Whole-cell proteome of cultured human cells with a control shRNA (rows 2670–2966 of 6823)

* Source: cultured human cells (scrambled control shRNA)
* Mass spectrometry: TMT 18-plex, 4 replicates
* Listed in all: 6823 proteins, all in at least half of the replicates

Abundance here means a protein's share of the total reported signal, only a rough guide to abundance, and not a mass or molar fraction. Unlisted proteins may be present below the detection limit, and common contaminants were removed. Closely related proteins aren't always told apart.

2670. YY1 – Transcriptional repressor protein YY1; 26 ppm
2671. ELOC – Elongin-C; 26 ppm
2672. RTN2 – Reticulon-2; 26 ppm
2673. CDIPT – CDP-diacylglycerol--inositol 3-phosphatidyltransferase; 26 ppm
2674. CDH11 – Cadherin-11; 26 ppm
2675. VPS26B – Vacuolar protein sorting-associated protein 26B; 26 ppm
2676. SERINC3 – Serine incorporator 3; 26 ppm
2677. MTREX – Exosome RNA helicase MTR4; 26 ppm
2678. TMEM70 – Transmembrane protein 70, mitochondrial; 26 ppm
2679. NUDCD3 – NudC domain-containing protein 3; 26 ppm
2680. EIF1B – Eukaryotic translation initiation factor 1b; 26 ppm
2681. U2SURP – U2 snRNP-associated SURP motif-containing protein; 25 ppm
2682. SPIRE1 – Protein spire homolog 1; 25 ppm
2683. LPCAT2 – Lysophosphatidylcholine acyltransferase 2; 25 ppm
2684. CMPK1 – UMP-CMP kinase; 25 ppm
2685. NRBF2 – Nuclear receptor-binding factor 2; 25 ppm
2686. DNAJC1 – DnaJ homolog subfamily C member 1; 25 ppm
2687. CLASP1 – CLIP-associating protein 1; 25 ppm
2688. SART1 – U4/U6.U5 tri-snRNP-associated protein 1; 25 ppm
2689. TPBG – Trophoblast glycoprotein; 25 ppm
2690. ACADSB – Short/branched chain specific acyl-CoA dehydrogenase, mitochondrial; 25 ppm
2691. GMPPA – Mannose-1-phosphate guanylyltransferase regulatory subunit alpha; 25 ppm
2692. BOD1L1 – Biorientation of chromosomes in cell division protein 1-like 1; 25 ppm
2693. ODR4 – Protein odr-4 homolog; 25 ppm
2694. DERL1 – Derlin-1; 25 ppm
2695. LEMD2 – LEM domain-containing protein 2; 25 ppm
2696. IGF2BP3 – Insulin-like growth factor 2 mRNA-binding protein 3; 25 ppm
2697. STX4 – Syntaxin-4; 25 ppm
2698. PARD3 – Partitioning defective 3 homolog; 25 ppm
2699. AAMDC – Mth938 domain-containing protein; 25 ppm
2700. TGOLN2 – Trans-Golgi network integral membrane protein 2; 25 ppm
2701. NELFCD – Negative elongation factor C/D; 25 ppm
2702. IKBKB – Inhibitor of nuclear factor kappa-B kinase subunit beta; 25 ppm
2703. MIX23 – Protein MIX23; 25 ppm
2704. YIPF5 – Protein YIPF5; 25 ppm
2705. SVIL – Supervillin; 25 ppm
2706. SLC25A10 – Mitochondrial dicarboxylate carrier; 25 ppm
2707. FUNDC2 – FUN14 domain-containing protein 2; 25 ppm
2708. EHBP1L1 – EH domain-binding protein 1-like protein 1; 25 ppm
2709. PES1 – Pescadillo homolog; 25 ppm
2710. SON – Protein SON; 25 ppm
2711. NDUFA10 – NADH dehydrogenase [ubiquinone] 1 alpha subcomplex subunit 10, mitochondrial; 25 ppm
2712. TAX1BP3 – Tax1-binding protein 3; 25 ppm
2713. TUBGCP2 – Gamma-tubulin complex component 2; 25 ppm
2714. TBC1D23 – TBC1 domain family member 23; 25 ppm
2715. SCAF8 – SR-related and CTD-associated factor 8; 25 ppm
2716. PDHX – Pyruvate dehydrogenase protein X component, mitochondrial; 25 ppm
2717. CASP7 – Caspase-7; 25 ppm
2718. DNAJC3 – DnaJ homolog subfamily C member 3; 25 ppm
2719. DDI2 – Protein DDI1 homolog 2; 25 ppm
2720. GOLGA2 – Golgin subfamily A member 2; 25 ppm
2721. AMPH – Amphiphysin; 25 ppm
2722. REEP4 – Receptor expression-enhancing protein 4; 25 ppm
2723. NELFA – Negative elongation factor A; 25 ppm
2724. CTH – Cystathionine gamma-lyase; 25 ppm
2725. VPS33A – Vacuolar protein sorting-associated protein 33A; 25 ppm
2726. NUP37 – Nucleoporin Nup37; 25 ppm
2727. MAPK8 – Mitogen-activated protein kinase 8; 25 ppm
2728. PCBD1 – Pterin-4-alpha-carbinolamine dehydratase; 25 ppm
2729. MVD – Diphosphomevalonate decarboxylase; 25 ppm
2730. AK3 – GTP:AMP phosphotransferase AK3, mitochondrial; 25 ppm
2731. LAMA5 – Laminin subunit alpha-5; 24 ppm
2732. L2HGDH – L-2-hydroxyglutarate dehydrogenase, mitochondrial; 24 ppm
2733. DOCK5 – Dedicator of cytokinesis protein 5; 24 ppm
2734. RMDN1 – Regulator of microtubule dynamics protein 1; 24 ppm
2735. MDC1 – Mediator of DNA damage checkpoint protein 1; 24 ppm
2736. SYVN1 – E3 ubiquitin-protein ligase synoviolin; 24 ppm
2737. MRPL47 – Large ribosomal subunit protein uL29m; 24 ppm
2738. PRPS2 – Ribose-phosphate pyrophosphokinase 2; 24 ppm
2739. CD46 – Membrane cofactor protein; 24 ppm
2740. MRPL46 – Large ribosomal subunit protein mL46; 24 ppm
2741. CYBA – Cytochrome b-245 light chain; 24 ppm
2742. GOLGA3 – Golgin subfamily A member 3; 24 ppm
2743. ITPRID2 – Protein ITPRID2; 24 ppm
2744. SRSF11 – Serine/arginine-rich splicing factor 11; 24 ppm
2745. AK6 – Adenylate kinase isoenzyme 6; 24 ppm
2746. RING1 – E3 ubiquitin-protein ligase RING1; 24 ppm
2747. LPP – Lipoma-preferred partner; 24 ppm
2748. UAP1L1 – UDP-N-acetylhexosamine pyrophosphorylase-like protein 1; 24 ppm
2749. VPS53 – Vacuolar protein sorting-associated protein 53 homolog; 24 ppm
2750. ISCU – Iron-sulfur cluster assembly enzyme ISCU; 24 ppm
2751. NDUFS7 – NADH dehydrogenase [ubiquinone] iron-sulfur protein 7, mitochondrial; 24 ppm
2752. OCIAD2 – OCIA domain-containing protein 2; 24 ppm
2753. DBT – Lipoamide acyltransferase component of branched-chain alpha-keto acid dehydrogenase complex, mitochondrial; 24 ppm
2754. MFF – Mitochondrial fission factor; 24 ppm
2755. GSK3B – Glycogen synthase kinase-3 beta; 24 ppm
2756. SBNO1 – Protein strawberry notch homolog 1; 24 ppm
2757. TSSC4 – U5 small nuclear ribonucleoprotein TSSC4; 24 ppm
2758. SSR1 – Translocon-associated protein subunit alpha; 24 ppm
2759. HPF1 – Histone PARylation factor 1; 24 ppm
2760. CWF19L1 – CWF19-like protein 1; 24 ppm
2761. CHMP7 – Charged multivesicular body protein 7; 24 ppm
2762. PTPRJ – Receptor-type tyrosine-protein phosphatase eta; 24 ppm
2763. SEC16A – Protein transport protein Sec16A; 24 ppm
2764. AACS – Acetoacetyl-CoA synthetase; 24 ppm
2765. GTF2B – Transcription initiation factor IIB; 24 ppm
2766. PREB – Guanine nucleotide-exchange factor SEC12; 24 ppm
2767. NLE1 – Notchless protein homolog 1; 24 ppm
2768. AFAP1 – Actin filament-associated protein 1; 24 ppm
2769. ABCB7 – Iron-sulfur clusters transporter ABCB7, mitochondrial; 24 ppm
2770. UFC1 – Ubiquitin-fold modifier-conjugating enzyme 1; 24 ppm
2771. GRIPAP1 – GRIP1-associated protein 1; 24 ppm
2772. MPHOSPH6 – M-phase phosphoprotein 6; 24 ppm
2773. RAB6D – Ras-related protein Rab-6D; 24 ppm
2774. TTC17 – Tetratricopeptide repeat protein 17; 24 ppm
2775. CTDP1 – RNA polymerase II subunit A C-terminal domain phosphatase; 24 ppm
2776. AGR2 – Anterior gradient protein 2 homolog; 24 ppm
2777. SNF8 – Vacuolar-sorting protein SNF8; 24 ppm
2778. TRIP12 – E3 ubiquitin-protein ligase TRIP12; 24 ppm
2779. TIMM8A – Mitochondrial import inner membrane translocase subunit Tim8 A; 24 ppm
2780. S100A16 – Protein S100-A16; 24 ppm
2781. MRPL2 – Large ribosomal subunit protein uL2m; 24 ppm
2782. ERLIN1 – Erlin-1; 24 ppm
2783. GPHN – Gephyrin; 24 ppm
2784. EXOC4 – Exocyst complex component 4; 24 ppm
2785. TMCO1 – Calcium load-activated calcium channel; 24 ppm
2786. STAG1 – Cohesin subunit SA-1; 24 ppm
2787. DSG2 – Desmoglein-2; 24 ppm
2788. EXOSC9 – Exosome complex component RRP45; 24 ppm
2789. JPT2 – Jupiter microtubule associated homolog 2; 24 ppm
2790. ZC3H18 – Zinc finger CCCH domain-containing protein 18; 24 ppm
2791. PTPN2 – Tyrosine-protein phosphatase non-receptor type 2; 24 ppm
2792. DHX30 – ATP-dependent RNA helicase DHX30; 24 ppm
2793. PLPBP – Pyridoxal phosphate homeostasis protein; 23 ppm
2794. CPSF3 – Cleavage and polyadenylation specificity factor subunit 3; 23 ppm
2795. GTF2E1 – General transcription factor IIE subunit 1; 23 ppm
2796. TUBGCP3 – Gamma-tubulin complex component 3; 23 ppm
2797. CAMSAP2 – Calmodulin-regulated spectrin-associated protein 2; 23 ppm
2798. Q6ZSR9 – Uncharacterized protein FLJ45252; 23 ppm
2799. DUSP12 – Dual specificity protein phosphatase 12; 23 ppm
2800. LANCL1 – Glutathione S-transferase LANCL1; 23 ppm
2801. MRPS15 – Small ribosomal subunit protein uS15m; 23 ppm
2802. MGST1 – Microsomal glutathione S-transferase 1; 23 ppm
2803. PAPOLA – Poly(A) polymerase alpha; 23 ppm
2804. SAMD9 – Sterile alpha motif domain-containing protein 9; 23 ppm
2805. ATP13A1 – Endoplasmic reticulum transmembrane helix translocase; 23 ppm
2806. N4BP2L2 – NEDD4-binding protein 2-like 2; 23 ppm
2807. LSM14A – Protein LSM14 homolog A; 23 ppm
2808. LZTFL1 – Leucine zipper transcription factor-like protein 1; 23 ppm
2809. GNB1L – Guanine nucleotide-binding protein subunit beta-like protein 1; 23 ppm
2810. DIDO1 – Death-inducer obliterator 1; 23 ppm
2811. LPXN – Leupaxin; 23 ppm
2812. TMEM87A – Transmembrane protein 87A; 23 ppm
2813. VKORC1 – Vitamin K epoxide reductase complex subunit 1; 23 ppm
2814. KIF15 – Kinesin-like protein KIF15; 23 ppm
2815. TIMP2 – Metalloproteinase inhibitor 2; 23 ppm
2816. PGAM5 – Serine/threonine-protein phosphatase PGAM5, mitochondrial; 23 ppm
2817. TIMM13 – Mitochondrial import inner membrane translocase subunit Tim13; 23 ppm
2818. EXOSC5 – Exosome complex component RRP46; 23 ppm
2819. IAH1 – Isoamyl acetate-hydrolyzing esterase 1 homolog; 23 ppm
2820. CCDC9 – Coiled-coil domain-containing protein 9; 23 ppm
2821. PUM1 – Pumilio homolog 1; 23 ppm
2822. MRPL40 – Large ribosomal subunit protein mL40; 23 ppm
2823. ATP6V0A1 – V-type proton ATPase 116 kDa subunit a 1; 23 ppm
2824. NEK9 – Serine/threonine-protein kinase Nek9; 23 ppm
2825. AKAP13 – A-kinase anchor protein 13; 23 ppm
2826. VPS18 – Vacuolar protein sorting-associated protein 18 homolog; 23 ppm
2827. CUL7 – Cullin-7; 23 ppm
2828. RAB27B – Ras-related protein Rab-27B; 23 ppm
2829. METTL3 – N(6)-adenosine-methyltransferase catalytic subunit METTL3; 23 ppm
2830. HDDC2 – 5'-deoxynucleotidase HDDC2; 23 ppm
2831. TRIM21 – E3 ubiquitin-protein ligase TRIM21; 23 ppm
2832. TRIO – Triple functional domain protein; 23 ppm
2833. SMYD5 – Protein-lysine N-trimethyltransferase SMYD5; 23 ppm
2834. GOSR1 – Golgi SNAP receptor complex member 1; 23 ppm
2835. EHBP1 – EH domain-binding protein 1; 23 ppm
2836. MRPL32 – Large ribosomal subunit protein bL32m; 23 ppm
2837. MICAL2 – [F-actin]-monooxygenase MICAL2; 22 ppm
2838. ATL1 – Atlastin-1; 22 ppm
2839. GALM – Galactose mutarotase; 22 ppm
2840. ARMCX3 – Armadillo repeat-containing X-linked protein 3; 22 ppm
2841. PSME3IP1 – PSME3-interacting protein; 22 ppm
2842. NFXL1 – NF-X1-type zinc finger protein NFXL1; 22 ppm
2843. MOCS2 – Molybdopterin synthase catalytic subunit; 22 ppm
2844. TOLLIP – Toll-interacting protein; 22 ppm
2845. ATG7 – Ubiquitin-like modifier-activating enzyme ATG7; 22 ppm
2846. ZW10 – Centromere/kinetochore protein zw10 homolog; 22 ppm
2847. PPP2R5E – Serine/threonine-protein phosphatase 2A 56 kDa regulatory subunit epsilon isoform; 22 ppm
2848. COLGALT2 – Procollagen galactosyltransferase 2; 22 ppm
2849. BRAT1 – Integrator complex assembly factor BRAT1; 22 ppm
2850. HPS3 – BLOC-2 complex member HPS3; 22 ppm
2851. KIF23 – Kinesin-like protein KIF23; 22 ppm
2852. NDUFS2 – NADH dehydrogenase [ubiquinone] iron-sulfur protein 2, mitochondrial; 22 ppm
2853. PPIP5K2 – Inositol hexakisphosphate and diphosphoinositol-pentakisphosphate kinase 2; 22 ppm
2854. PYCR3 – Pyrroline-5-carboxylate reductase 3; 22 ppm
2855. DCUN1D5 – DCN1-like protein 5; 22 ppm
2856. GNL3 – Guanine nucleotide-binding protein-like 3; 22 ppm
2857. ARL3 – ADP-ribosylation factor-like protein 3; 22 ppm
2858. SLC25A46 – Mitochondrial outer membrane protein SLC25A46; 22 ppm
2859. TXNIP – Thioredoxin-interacting protein; 22 ppm
2860. LANCL2 – LanC-like protein 2; 22 ppm
2861. AXL – Tyrosine-protein kinase receptor UFO; 22 ppm
2862. HDGFL3 – Hepatoma-derived growth factor-related protein 3; 22 ppm
2863. UBASH3B – Ubiquitin-associated and SH3 domain-containing protein B; 22 ppm
2864. NAA35 – N-alpha-acetyltransferase 35, NatC auxiliary subunit; 22 ppm
2865. GRWD1 – Glutamate-rich WD repeat-containing protein 1; 22 ppm
2866. ATAD1 – Outer mitochondrial transmembrane helix translocase; 22 ppm
2867. EPB41L1 – Band 4.1-like protein 1; 22 ppm
2868. YTHDF3 – YTH domain-containing family protein 3; 22 ppm
2869. MOB4 – MOB-like protein phocein; 22 ppm
2870. VIRMA – Protein virilizer homolog; 22 ppm
2871. MLH1 – DNA mismatch repair protein Mlh1; 22 ppm
2872. LGALS8 – Galectin-8; 22 ppm
2873. RAB38 – Ras-related protein Rab-38; 22 ppm
2874. SAAL1 – Protein SAAL1; 22 ppm
2875. PPP1R10 – Serine/threonine-protein phosphatase 1 regulatory subunit 10; 22 ppm
2876. PLP2 – Proteolipid protein 2; 22 ppm
2877. CASP3 – Caspase-3; 22 ppm
2878. SREK1 – Splicing regulatory glutamine/lysine-rich protein 1; 22 ppm
2879. MRPL4 – Large ribosomal subunit protein uL4m; 22 ppm
2880. LAMTOR3 – Ragulator complex protein LAMTOR3; 22 ppm
2881. ASAP1 – Arf-GAP with SH3 domain, ANK repeat and PH domain-containing protein 1; 22 ppm
2882. RFTN1 – Raftlin; 22 ppm
2883. CTSL – Procathepsin L; 22 ppm
2884. PPP1R2 – Protein phosphatase inhibitor 2; 22 ppm
2885. STX12 – Syntaxin-12; 22 ppm
2886. GGH – Gamma-glutamyl hydrolase; 22 ppm
2887. CASK – Peripheral plasma membrane protein CASK; 22 ppm
2888. MAVS – Mitochondrial antiviral-signaling protein; 22 ppm
2889. GSK3A – Glycogen synthase kinase-3 alpha; 22 ppm
2890. TTC9C – Tetratricopeptide repeat protein 9C; 22 ppm
2891. SNAP29 – Synaptosomal-associated protein 29; 22 ppm
2892. PRAF2 – PRA1 family protein 2; 22 ppm
2893. KIF3A – Kinesin-like protein KIF3A; 22 ppm
2894. GLTP – Glycolipid transfer protein; 22 ppm
2895. RBMS2 – RNA-binding motif, single-stranded-interacting protein 2; 21 ppm
2896. PHLDA1 – Pleckstrin homology-like domain family A member 1; 21 ppm
2897. SDAD1 – Protein SDA1 homolog; 21 ppm
2898. EPHB4 – Ephrin type-B receptor 4; 21 ppm
2899. GPX8 – Probable glutathione peroxidase 8; 21 ppm
2900. CALCOCO2 – Calcium-binding and coiled-coil domain-containing protein 2; 21 ppm
2901. RIC8B – Chaperone Ric-8B; 21 ppm
2902. ITPR1 – Inositol 1,4,5-trisphosphate-gated calcium channel ITPR1; 21 ppm
2903. TSC1 – Hamartin; 21 ppm
2904. NUP98 – Nuclear pore complex protein Nup98-Nup96; 21 ppm
2905. PAAF1 – Proteasomal ATPase-associated factor 1; 21 ppm
2906. SCLY – Selenocysteine lyase; 21 ppm
2907. IGFBP7 – Insulin-like growth factor-binding protein 7; 21 ppm
2908. MFAP1 – Microfibrillar-associated protein 1; 21 ppm
2909. RRM2B – Ribonucleoside-diphosphate reductase subunit M2 B; 21 ppm
2910. WAC – WW domain-containing adapter protein with coiled-coil; 21 ppm
2911. COG1 – Conserved oligomeric Golgi complex subunit 1; 21 ppm
2912. RNF14 – E3 ubiquitin-protein ligase RNF14; 21 ppm
2913. APOO – MICOS complex subunit MIC26; 21 ppm
2914. HERC2 – E3 ubiquitin-protein ligase HERC2; 21 ppm
2915. GADD45GIP1 – Large ribosomal subunit protein mL64; 21 ppm
2916. PPIL4 – Peptidyl-prolyl cis-trans isomerase-like 4; 21 ppm
2917. PTTG1IP – Pituitary tumor-transforming gene 1 protein-interacting protein; 21 ppm
2918. SYNJ2BP – Synaptojanin-2-binding protein; 21 ppm
2919. MRPL30 – Large ribosomal subunit protein uL30m; 21 ppm
2920. GCLM – Glutamate--cysteine ligase regulatory subunit; 21 ppm
2921. SH3BGRL – Adapter SH3BGRL; 21 ppm
2922. KDM1A – Lysine-specific histone demethylase 1A; 21 ppm
2923. CTNNB1 – Catenin beta-1; 21 ppm
2924. STAM2 – Signal transducing adapter molecule 2; 21 ppm
2925. TCEAL3 – Transcription elongation factor A protein-like 3; 21 ppm
2926. TNFRSF10A – Tumor necrosis factor receptor superfamily member 10A; 21 ppm
2927. MBD3 – Methyl-CpG-binding domain protein 3; 21 ppm
2928. BABAM2 – BRISC and BRCA1-A complex member 2; 21 ppm
2929. ATG16L1 – Autophagy-related protein 16-1; 21 ppm
2930. NUB1 – NEDD8 ultimate buster 1; 21 ppm
2931. PRKAB1 – 5'-AMP-activated protein kinase subunit beta-1; 21 ppm
2932. BRK1 – Protein BRICK1; 21 ppm
2933. SIGMAR1 – Sigma non-opioid intracellular receptor 1; 21 ppm
2934. MICAL3 – [F-actin]-monooxygenase MICAL3; 21 ppm
2935. DDX23 – Probable ATP-dependent RNA helicase DDX23; 21 ppm
2936. PCBP4 – Poly(rC)-binding protein 4; 21 ppm
2937. LRCH4 – Leucine-rich repeat and calponin homology domain-containing protein 4; 20 ppm
2938. COPS7A – COP9 signalosome complex subunit 7a; 20 ppm
2939. RASAL2 – Ras GTPase-activating protein nGAP; 20 ppm
2940. RPIA – Ribose-5-phosphate isomerase; 20 ppm
2941. RRAGC – Ras-related GTP-binding protein C; 20 ppm
2942. UTP6 – U3 small nucleolar RNA-associated protein 6 homolog; 20 ppm
2943. UBR7 – Putative E3 ubiquitin-protein ligase UBR7; 20 ppm
2944. CCDC88A – Girdin; 20 ppm
2945. RELCH – RAB11-binding protein RELCH; 20 ppm
2946. GSDMD – Gasdermin-D; 20 ppm
2947. TUSC3 – Dolichyl-diphosphooligosaccharide--protein glycosyltransferase subunit TUSC3; 20 ppm
2948. TIA1 – Cytotoxic granule associated RNA binding protein TIA1; 20 ppm
2949. CCS – Copper chaperone for superoxide dismutase; 20 ppm
2950. AAAS – Aladin; 20 ppm
2951. AAR2 – Protein AAR2 homolog; 20 ppm
2952. CHERP – Calcium homeostasis endoplasmic reticulum protein; 20 ppm
2953. WBP2 – WW domain-binding protein 2; 20 ppm
2954. WARS2 – Tryptophan--tRNA ligase, mitochondrial; 20 ppm
2955. NBN – Nibrin; 20 ppm
2956. TBL1Y – F-box-like/WD repeat-containing protein TBL1Y; 20 ppm
2957. PAF1 – RNA polymerase II-associated factor 1 homolog; 20 ppm
2958. MAPK12 – Mitogen-activated protein kinase 12; 20 ppm
2959. GOLIM4 – Golgi integral membrane protein 4; 20 ppm
2960. CAVIN2 – Caveolae-associated protein 2; 20 ppm
2961. MTMR11 – Myotubularin-related protein 11; 20 ppm
2962. EPDR1 – Mammalian ependymin-related protein 1; 20 ppm
2963. UBE2Q1 – Ubiquitin-conjugating enzyme E2 Q1; 20 ppm
2964. MRPL13 – Large ribosomal subunit protein uL13m; 20 ppm
2965. MAPK13 – Mitogen-activated protein kinase 13; 20 ppm
2966. GTPBP3 – 5-taurinomethyluridine-[tRNA] synthase subunit GTPB3, mitochondrial; 20 ppm